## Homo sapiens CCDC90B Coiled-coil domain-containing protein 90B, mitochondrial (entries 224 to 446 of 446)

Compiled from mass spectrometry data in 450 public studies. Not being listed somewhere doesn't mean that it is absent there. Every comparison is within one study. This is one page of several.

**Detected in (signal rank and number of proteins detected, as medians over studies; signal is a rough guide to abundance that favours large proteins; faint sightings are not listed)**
HMC3 cells: no. 4100 of 8100 (2 studies, 3100 to 5100)
OV81.2 cells: no. 3900 of 7200 (1 study)
MEG-01 cells: no. 3900 of 7300 (2 studies, 3400 to 4500)
HMy2.C1R cells: no. 4100 of 7700 (1 study)
BT-549 cells: no. 3900 of 7000 (1 study)
glioblastoma cells: no. 4000 of 7200 (3 studies, 3800 to 4600)
A549 cells: no. 3900 of 6900 (10 studies, middle half 3800 to 4800)
MCF10A cells: no. 4000 of 7200 (3 studies, 2000 to 4600)
HaCaT cells (Homo sapiens with Human alphaherpesvirus 1): no. 3800 of 6600 (1 study)
HFF-1 cells (Homo sapiens with Human betaherpesvirus 5): no. 3300 of 5100 (1 study)
low-grade serous ovarian carcinoma cell lines: no. 3500 of 5500 (1 study)
kidney endothelial cells: no. 4300 of 8500 (1 study)
Panc-1 cells: no. 3600 of 5900 (3 studies, 3300 to 4200)
aortic endothelial cells: no. 4400 of 8600 (1 study)
cancer cell lines: no. 4000 of 6900 (2 studies, 3600 to 4300)
MV4-11 cells: no. 4400 of 8400 (2 studies, 3400 to 5300)
HCT116 cells: no. 3900 of 6700 (11 studies, middle half 3300 to 4300)
HFFF-TERT fibroblasts: no. 4000 of 6900 (2 studies, 2300 to 5600)
HL-60 cells: no. 3600 of 5800 (2 studies, 3500 to 3800)
melanoma: no. 4100 of 7300 (1 study)
germinal vesicle oocytes: no. 3700 of 6000 (1 study)
HFFF-TERT fibroblasts (Homo sapiens with Vaccinia virus): no. 4000 of 6900 (2 studies, 2500 to 5500)
telencephalic organoids: no. 3700 of 5900 (1 study)
blood outgrowth endothelial cells: no. 4400 of 8300 (1 study)
ovarian tumor: no. 4200 of 7700 (2 studies, 3900 to 4500)
cervical squamous cell carcinoma cells: no. 3800 of 6300 (1 study)
kidney tubulointerstitium: no. 4000 of 6800 (1 study)
HEK293 cells: no. 4400 of 8200 (5 studies, 4000 to 6400)
jejunal enterocytes: no. 3800 of 6200 (1 study)
medulloblastoma tumor: no. 4400 of 8300 (1 study)
liver endothelial cells: no. 4500 of 8400 (1 study)
NCI-H929 cells: no. 4500 of 8500 (1 study)
cerebral organoids: no. 4200 of 7500 (3 studies, 3600 to 4600)
A375 cells: no. 4500 of 8600 (2 studies, 4400 to 4700)
OVCAR-3 cells: no. 4600 of 8700 (2 studies, 2600 to 6600)
colorectal cancer organoids: no. 3900 of 6300 (2 studies)
HT-29 cells: no. 4500 of 8300 (2 studies, 3800 to 5200)
brain endothelial cells: no. 4600 of 8500 (1 study)
peripheral blood leukemia cells: no. 3800 of 5800 (1 study)
HUVEC: no. 4600 of 8500 (3 studies, 3900 to 5700)
NALM-6 cells: no. 4500 of 8100 (1 study)
1BR3-hTERT cells: no. 4300 of 7400 (1 study)
SW620 cells: no. 4300 of 7200 (1 study)
fibroblasts (Homo sapiens with Human betaherpesvirus 5): no. 4200 of 6900 (1 study)
Caco-2 cells: no. 4000 of 6300 (2 studies, 3100 to 5000)
pancreatic tumor: no. 4600 of 8200 (2 studies, 4400 to 4900)
HPAC cells: no. 4000 of 6100 (1 study)
LS180 cells: no. 5300 of 11000 (1 study)
AsPC-1 cells: no. 4200 of 6700 (1 study)
placenta barrier model: no. 4300 of 7000 (1 study)
lentoid bodies: no. 4800 of 8700 (1 study)
mesenchymal stem cells: no. 4100 of 6300 (1 study)
embryonic stem cells: no. 5000 of 9300 (2 studies, 4800 to 5100)
pleura: no. 3800 of 5500 (1 study)
iPSC-derived astrocytes (Homo sapiens with JC polyomavirus): no. 4500 of 7600 (1 study)
A549-ACE2 cells (Homo sapiens with Severe acute respiratory syndrome coronavirus 2): no. 4100 of 6300 (1 study)
U937 cells: no. 4300 of 6800 (2 studies, 4200 to 4400)
A549-ACE2 cells: no. 4100 of 6300 (1 study)
HFF-1 cells: no. 4400 of 7200 (2 studies, 3200 to 5700)
midbrain organoids: no. 4100 of 6300 (1 study)
DLD-1 cells: no. 4900 of 8900 (3 studies, 4600 to 5400)
Jurkat cells: no. 4600 of 7500 (7 studies, 2900 to 5800)
CD34+ hematopoietic stem/progenitor cells: no. 4400 of 7000 (1 study)
SK-N-BE(2) cells: no. 4600 of 7600 (1 study)
Ewing sarcoma cells: no. 4500 of 7300 (1 study)
HFFF2 cells: no. 4300 of 6700 (1 study)
dermal microvascular endothelial cells: no. 4300 of 6500 (1 study)
medulloblastoma: no. 4600 of 7700 (2 studies, 4300 to 4900)
cancer-associated fibroblasts: no. 4400 of 6700 (2 studies, 4000 to 4700)
KG-1 cells: no. 4200 of 6000 (1 study)
A673 cells: no. 4300 of 6300 (1 study)
MAST109 cells: no. 5100 of 8700 (1 study)
NCI-H2030 cells: no. 4300 of 6200 (1 study)
cholangiocytes: no. 4700 of 7500 (1 study)
HEK293T cells: no. 5400 of 9600 (3 studies, 5300 to 6700)
Huh7 cells: no. 5000 of 8200 (5 studies, 3100 to 5800)
liver metastasis: no. 4700 of 7000 (1 study)
Huh7 cells (Homo sapiens with MERS coronavirus): no. 4600 of 6900 (1 study)
KBM-7 cells: no. 4800 of 7500 (1 study)
HFFF-TERT fibroblasts (Homo sapiens with Human betaherpesvirus 5): no. 4700 of 7000 (2 studies, 4100 to 5300)
TEX cells: no. 4600 of 6800 (1 study)
HaCaT cells: no. 5100 of 8400 (3 studies, 4000 to 5100)
HepG2 cells: no. 5100 of 8200 (6 studies, 3800 to 5400)
NCI-H1568 cells: no. 4800 of 7200 (1 study)
urothelial cells (Homo sapiens with BK polyomavirus): no. 4900 of 7500 (1 study)
BT-20 cells: no. 5100 of 8100 (1 study)
gastric cancer cell lines: no. 5000 of 7500 (1 study)
urothelial cells: no. 5000 of 7500 (1 study)
NCI-H660 cells: no. 5600 of 9500 (1 study)
1321N1 cells: no. 6000 of 11000 (1 study)
Mast97 cells: no. 5500 of 8700 (1 study)
PC-3 cells: no. 5100 of 7600 (3 studies, 3200 to 5700)
LP-1 cells: no. 5300 of 8100 (1 study)
articular chondrocytes: no. 5000 of 7200 (1 study)
WM239A cells: no. 5000 of 7200 (1 study)
Caco-2 cells (Homo sapiens with Severe acute respiratory syndrome coronavirus 2): no. 5100 of 7400 (1 study)
Calu-3 cells: no. 5100 of 7400 (1 study)
head and neck squamous cell carcinoma tumor: no. 5900 of 9200 (1 study)
D283 Med cells: no. 6000 of 9600 (1 study)
KCNR cells: no. 5900 of 8700 (1 study)
PSN1 cells: no. 6100 of 8900 (1 study)

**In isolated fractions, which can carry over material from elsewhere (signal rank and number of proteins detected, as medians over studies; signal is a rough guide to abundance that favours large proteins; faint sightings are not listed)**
LAPC-4 cells, extracellular vesicles: no. 360 of 5600 (1 study)
retina, RIPA buffer extract: no. 790 of 4600 (1 study)
retina, lysis buffer extract: no. 1000 of 4400 (1 study)
hippocampus, lysis buffer extract: no. 1000 of 4300 (1 study)
PC-3 cells, membranes: no. 1200 of 4600 (1 study)

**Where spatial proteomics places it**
mitochondrion: U2OS cells, NCI-H1568 cells, NCI-H1975 cells, NCI-H2009 cells, NCI-H727 cells, Flp-In 293 cells, MRC-5 cells, fibroblasts, HFFF2 cells, liver, HEK293 cells, SGBS adipocytes, iNeurons, iPSC-CMs, A549 cells

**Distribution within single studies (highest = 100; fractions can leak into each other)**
bone cancer cell lines 100, pancreas cancer cell lines 77, urinary tract cancer cells 75, thyroid cancer cells 72, down to haematopoietic and lymphoid cancer cell lines 39
T47D cells 100, MCF7 cells 76, HCC38 cells 72, MDA-MB-157 cells 65, down to HCC1419 cells 52
MDA-MB-231 cells 100, MDA-MB-468 cells 85, HCC1937 cells 78, SUM185PE cells 54, down to HCC1599 cells 52
hepatocytes 100, Kupffer cells 51, hepatic stellate cells 25, liver sinusoidal endothelial cells 19
ME-1 cells 100, HL-60 cells 69, KG-1a cells 42, KG-1 cells 42, down to U-937 cells 15
SK-MEL-3 cells 100, SK-MEL-1 cells 65, RPMI-7951 cells 64, A375 cells 47, down to SH-4 cells 31
COG-LL-355h cells 100, TALL-104 cells 88, MN-60 cells 81, MHH-CALL-4 cells 77, down to RCH-ACV cells 31
SW1990 cells 100, PANC-1 cells 62, HPAC cells 52, AsPC-1 cells 48, down to Panc 10.05 cells 24
fractions of MDA-MB-231 cells: motile vesicles 100, blebbisomes 92, large extracellular vesicles 36, small extracellular vesicles 1

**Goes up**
gemcitabine (20 nM, 24 h) vs untreated [human A375 melanoma cells]: 1.8× (n=3)
vemurafenib (24 h) vs untreated [human A375 melanoma cells]: 1.7× (n=3)
cisplatin vs dimethylformamide vehicle [human A549 lung carcinoma cells]: 1.5× (n=5)
adrenocortical tumour vs normal adrenal tissue [adrenal gland tissue from children]: 1.8× (n=32)
osteogenic induction for 14 days vs growth medium (day 0), mock control cells [human ASC/TERT1 adipose-derived mesenchymal stem cells carrying an empty vector]: 2.1× (n=3)
adipogenic differentiation (14 days) vs undifferentiated [human bone marrow-derived mesenchymal stromal cells expanded in culture]: 2× (n=5)
cortical organoids (IDMA medium) vs undifferentiated iPSCs [10-week cortical organoids differentiated from human induced pluripotent stem cells vs human induced pluripotent stem cells (UCLiOO017-A-1 line)]: 3.1× (n=3)
cortical organoids (BrainPhys medium) vs undifferentiated iPSCs [10-week cortical organoids differentiated from human induced pluripotent stem cells vs human induced pluripotent stem cells (UCLiOO017-A-1 line)]: 3× (n=3)
FBL knockdown vs scrambled control, 48 h [cultured human cells]: 1.5× (n=3)
FBL knockdown vs scrambled control, 96 h [cultured human cells]: 1.7× (n=3)
60 days of differentiation vs undifferentiated stem cells [human neocortex-derived neuroepithelial stem cell cultures]: 2.1× (n=3)
90 days of differentiation vs undifferentiated stem cells [human neocortex-derived neuroepithelial stem cell cultures]: 2.4× (n=3)
120 days of differentiation vs undifferentiated stem cells [human neocortex-derived neuroepithelial stem cell cultures]: 2.4× (n=2)
polychromatophilic stage vs late basophilic stage [FACS-sorted erythroid cells from in vitro differentiation of human CD34+ hematopoietic stem and progenitor cells]: 1.6× (n=4)
10 uM niclosamide vs DMSO [human foreskin fibroblasts (HFF)]: 2.2× (n=3, technical repeats)
5 µM FRB44 vs untreated [patient-derived GNS166 glioma stem cells cultured as adherent neural stem cell cultures]: 2× (n=4)
5 µM FRB56 vs untreated [patient-derived GNS166 glioma stem cells cultured as adherent neural stem cell cultures]: 1.9× (n=4)
YRDC knockdown vs control knockdown, both in high threonine medium [human GSC456 glioblastoma stem cells]: 1.5× (n=4)
TM9SF2 knockdown vs non-targeting shRNA control [human H460 lung cancer cells]: 1.6× (n=3)
40 µM berberine vs DMSO control [human HCT116 colon cancer cells]: 4.9× (n=3, technical repeats)
hypoxia (1% O2, 1 week) vs normoxia (21% O2) [human HEK293 wild-type cells]: 2× (n=3)
doxycycline-induced SPG7 E409Q vs uninduced (DMSO) [human HEK cells with inducible His-tagged SPG7]: 1.6× (n=5)
chronic heat stress 39 °C for 4 days vs 37 °C, wild type [human HEK293T cells]: 1.6× (n=3)
chronic heat stress 39 °C for 1 day vs 37 °C, Hsp90α knockout [human HEK293T cells]: 1.6× (n=3)
chronic heat stress 39 °C for 4 days vs 37 °C, Hsp90α knockout [human HEK293T cells]: 1.8× (n=3)
chronic heat stress 39 °C for 4 days vs 37 °C, Hsp90β knockout [human HEK293T cells]: 1.8× (n=3)
narciclasine (24 h) vs DMSO [human HMC3 microglial cells]: 1.5× (n=3)
Torin2 (24 h) vs DMSO [human HMC3 microglial cells]: 1.6× (n=3)
miR-940 overexpression vs control pre-miR transfection [human HT-1080 fibrosarcoma cells]: 1.6× (n=4)
RSL3 vs vehicle (DMSO) [human HT-1080 fibrosarcoma cells]: 1.3× (n=3)
PHD2 and GSTP1 double knockout vs control [human HT29 colorectal cancer cells]: 2× (n=3)
replicative senescence vs proliferative cells [human IMR90 lung fibroblasts]: 1.5× (n=4)
induced hepatocytes vs iPSCs, both control [induced hepatocytes differentiated from human iPSCs in culture vs human induced pluripotent stem cells]: 1.8× (n=5)
Ngn2-induced neurons (18 days) vs hiPSCs [human hiPSC-derived Ngn2-induced neurons vs human hiPSCs]: 6.9× (n=2)
day 4 vs day 0 of neuronal differentiation [H9 human embryonic stem cells differentiating into induced neurons by NGN2 induction]: 2.6× (n=2)
day 6 vs day 0 of neuronal differentiation [H9 human embryonic stem cells differentiating into induced neurons by NGN2 induction]: 3× (n=2)
day 8 vs day 0 of neuronal differentiation [H9 human embryonic stem cells differentiating into induced neurons by NGN2 induction]: 2.4× (n=2)
day 10 vs day 0 of neuronal differentiation [H9 human embryonic stem cells differentiating into induced neurons by NGN2 induction]: 2.5× (n=2)
day 12 vs day 0 of neuronal differentiation [H9 human embryonic stem cells differentiating into induced neurons by NGN2 induction]: 2.4× (n=2)
day 7 of neuronal induction vs undifferentiated iPSCs [human iPSC-derived cells carrying doxycycline-inducible NGN2, cultured feeder-free]: 2.5× (n=3)
day 14 of neuronal induction vs undifferentiated iPSCs [human iPSC-derived cells carrying doxycycline-inducible NGN2, cultured feeder-free]: 3× (n=3)
day 60 vs day 5 of maturation, cTnC D65A mutant [human iPSC-derived cardiomyocytes]: 1.8× (n=3)
day 17 of differentiation vs day 0 [human induced pluripotent stem cells differentiated into keratinocytes in culture]: 2.1× (n=5)
day 5 vs day 0 of doxycycline-induced NGN3 differentiation [human NGN3-inducible iPSC-derived neurons (NGN3m line) differentiated in culture]: 2.1× (n=3)
day 4 of differentiation vs day 0 iPSCs [human Ff-I01 iPSCs differentiated into hepatocyte-like cells in 2D culture]: 1.5× (n=2)
day 7 of differentiation vs day 0 iPSCs [human Ff-I01 iPSCs differentiated into hepatocyte-like cells in 2D culture]: 1.8× (n=3)
day 9 of differentiation vs day 0 iPSCs [human Ff-I01 iPSCs differentiated into hepatocyte-like cells in 2D culture]: 1.5× (n=3)
day 11 of differentiation vs day 0 iPSCs [human Ff-I01 iPSCs differentiated into hepatocyte-like cells in 2D culture]: 1.4× (n=3); this study has 3 more such comparisons
activation for 18 h vs unstimulated [human Jurkat T cells]: 1.7× (n=3)
differentiation day 2 (48 h) vs proliferating myoblasts (day -1) [immortalized human KM155C25 skeletal muscle satellite cells]: 1.3× (n=3)
differentiation day 3 (72 h) vs proliferating myoblasts (day -1) [immortalized human KM155C25 skeletal muscle satellite cells]: 1.4× (n=3)
differentiation day 4 (96 h) vs proliferating myoblasts (day -1) [immortalized human KM155C25 skeletal muscle satellite cells]: 1.5× (n=3)
compound T (48 h) vs DMSO [human LNCaP cells]: 1.8× (n=3)
STARD7 shRNA knockdown vs control shRNA [human MCF7 breast cancer cells]: 2.1× (n=3)
palbociclib (7 days) vs DMSO, in serum-containing medium [human MDA-MB-231 breast cancer cells]: 1.7× (n=2)
palbociclib (7 days) vs DMSO, serum-free medium for the last 24 h [human MDA-MB-231 breast cancer cells]: 1.6× (n=3)
doxycycline-induced EWSR1-FLI1 knockdown vs untreated [human MHH-ES-1 Ewing sarcoma cells with doxycycline-inducible EWSR1-FLI1 shRNA]: 1.8× (n=3)
JPH203 vs untreated [human MIA PaCa-2 pancreatic cancer cells]: 1.4× (n=3)
100 nM crenolanib vs DMSO control [human MOLM-14 acute myeloid leukemia cells]: 1.3× (n=3)
day 10 vs day 1 of differentiation, with IGF1 [primary human myotubes differentiated in culture from skeletal muscle myoblasts in serum-free medium]: 1.7× (n=4)
doxycycline-induced CDS2 knockout vs DMSO vehicle [human OMM2.5 uveal melanoma cells expressing Cas9 with a doxycycline-inducible CDS2 sgRNA]: 1.5× (n=3)
RMC-7977 (168 h) vs DMSO [human PANC-1 pancreatic cancer cells]: 1.5× (n=3)
5 uM brequinar (7 days) vs DMSO [human PaTu-8902 pancreatic cancer cells]: 1.7× (n=3)
10 µM TBBPA vs DMSO (8 days) [in vitro differentiated human SGBS adipocytes]: 2.9× (n=4)
10 µM TCBPA vs DMSO (8 days) [in vitro differentiated human SGBS adipocytes]: 1.9× (n=4)
retinoic acid in 10% FBS for 6 days vs undifferentiated [human SH-SY5Y neuroblastoma cells]: 2.2× (n=3)
retinoic acid then retinoic acid plus TPA in 3% FBS for 6 days vs undifferentiated [human SH-SY5Y neuroblastoma cells]: 1.9× (n=3)
differentiation for 10 days vs undifferentiated, wild type [human SH-SY5Y neuroblastoma cells]: 3.7× (n=3)
500 nM decitabine vs untreated [human SKOV3-IP1 ovarian cancer cells]: 2.3× (n=3)
PMA-differentiated M0 macrophages vs undifferentiated THP-1 monocytes [PMA-differentiated human THP-1 macrophages vs human THP-1 cells]: 3× (n=3)
temozolomide for 3 days vs untreated [human U251 glioblastoma cells under continuous temozolomide treatment]: 1.5× (n=5)
temozolomide for 6 days vs untreated [human U251 glioblastoma cells under continuous temozolomide treatment]: 2.4× (n=5)
temozolomide for 10 days vs untreated [human U251 glioblastoma cells under continuous temozolomide treatment]: 2.1× (n=5)
temozolomide for 13 days vs untreated [human U251 glioblastoma cells under continuous temozolomide treatment]: 1.7× (n=5)

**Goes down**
RTCB knockout vs non-targeting control, both pre-treated with interferon alpha [human A549 lung adenocarcinoma cells pre-treated with interferon alpha]: quantified only in NTC control (n=4)
HIV-1 and SARS-CoV-2 co-infection vs mock [primary human brain astrocytes cultured from healthy cortical tissue]: 1.5× (n=3)
EBV infection (2 days) vs uninfected [primary B cells isolated from human peripheral blood and cultured]: 1.5× (n=3)
EBV infection (4 days) vs uninfected [primary B cells isolated from human peripheral blood and cultured]: 2× (n=3)
EBV infection (7 days) vs uninfected [primary B cells isolated from human peripheral blood and cultured]: 2.1× (n=3)
EBV infection (14 days) vs uninfected [primary B cells isolated from human peripheral blood and cultured]: 1.9× (n=3)
EBV infection (28 days) vs uninfected [primary B cells isolated from human peripheral blood and cultured]: 2× (n=3)
triple-negative breast tumor vs matched adjacent non-tumor tissue [surgically resected breast tissue from patients with triple-negative breast cancer]: 1.7× (n=9)
WEHI-092 (10 µM, 6 h) vs DMSO [human DLD-1 colorectal cancer cells]: 2× (n=5)
WEHI-092 (6 h) vs DMSO [human DLD-1 colorectal adenocarcinoma cells]: 2× (n=5)
neoplastic parenchyma vs histologically healthy acinar parenchyma [microdissected parenchymal regions of pancreas from pancreatic ductal adenocarcinoma patients]: 1.9× (n=9)
HA-tagged Orf9b expression vs mock, in TOM70 knockdown cells [human HEK293 cells grown on galactose medium]: quantified only in KD mock (n=4)
ATP5PD knockout vs wild type [human HEK293T cells]: 1.5× (n=3)
HSV-1 (MOI 1, 5 days) vs mock infection [human iPSC-derived (KOLF2.1J) neurons differentiated for 21 days]: quantified only in mock 5 d (n=3)
TA shRNA knockdown vs wild type (10 days) [human MKL-1 Merkel cell carcinoma cells]: 1.9× (n=3)
acinar cell carcinoma vs normal [formalin-fixed paraffin-embedded pancreas tissue from people]: 2× (n=9)
pancreatoblastoma vs normal [formalin-fixed paraffin-embedded pancreas tissue from people]: 3.1× (n=9)
pancreatic ductal adenocarcinoma vs normal [formalin-fixed paraffin-embedded pancreas tissue from people]: 1.8× (n=9)
sotorasib plus JWJ-01-306 vs sotorasib alone (5 days) [human pancreatic ductal adenocarcinoma cells]: 1.5× (n=3)
palbociclib alone (enlarged) vs palbociclib plus Torin1 for 6 days [human RPE1 cells arrested in G1 with palbociclib]: 1.3× (n=3)
reconditioning with whole blood vs decellularized [tissue-engineered human veins]: 2× (n=15)

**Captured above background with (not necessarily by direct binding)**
AFG3L2-His pull-down vs cells without His-tagged bait [anti-His pull-downs from human HEK293T Flp-In T-REx cells after DSP cross-linking and digitonin lysis]: 8.6× (n=4)
AFG3L2 E408Q-His pull-down vs cells without His-tagged bait [anti-His pull-downs from human HEK293T Flp-In T-REx cells after DSP cross-linking and digitonin lysis]: 7.3× (n=4)

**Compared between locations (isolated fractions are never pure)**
density fraction 7 (mitochondria-enriched EVs) vs fraction 4 (endo-lysosomal-enriched EVs) [extracellular vesicles isolated by density gradient from postmortem brain tissue of individuals with Alzheimer's disease]: 2.5× higher (n=8)
membrane/organelle fraction vs cytosol, resting cells [Homo sapiens CD4+ T cells]: 6.5× higher (n=3)
fibroblasts vs iPSCs [Homo sapiens]: 1.6× higher (n=3)
foreskin fibroblasts vs H9 embryonic stem cells [Homo sapiens]: 1.4× higher (n=3)
foreskin fibroblasts vs HS980 embryonic stem cells [Homo sapiens]: 1.6× higher (n=3)
immortalized HCMEC/D3 cells vs primary HBMVEC [Homo sapiens]: 1.7× lower (n=3)
hepatic stellate cells vs hepatocytes [Homo sapiens]: 3.8× lower (n=3)
liver sinusoidal endothelial cells vs hepatocytes [Homo sapiens]: 5.2× lower (n=3)
MoVes vs small EVs [extracellular vesicles from human MDA-MB-231 breast cancer cells]: 210× higher (n=3)
PC3 vs 22RV1 cells, both vehicle controls in full medium [Homo sapiens]: 1.8× lower (n=2)